Gallus gallus F1NG21 SpoU_sub_bind domain-containing protein

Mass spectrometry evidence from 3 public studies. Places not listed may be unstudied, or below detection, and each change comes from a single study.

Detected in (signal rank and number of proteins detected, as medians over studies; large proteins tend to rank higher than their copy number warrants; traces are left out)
- bursa of Fabricius (Gallus gallus with Reticuloendotheliosis virus): rank 2500 of 5600 (1 study)
- chondrogenic micromass culture: rank 2900 of 5900 (1 study)

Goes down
- chondrogenic micromass cultures from chicken embryonic limb bud chondroprogenitor cells | day 6 vs day 1 of chondrogenic culture | 3.1-fold (n=3)

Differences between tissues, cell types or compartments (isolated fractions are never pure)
- Gallus gallus embryo cells | migrasomes (trypsin) vs cell body | 1.4-fold higher (n=2)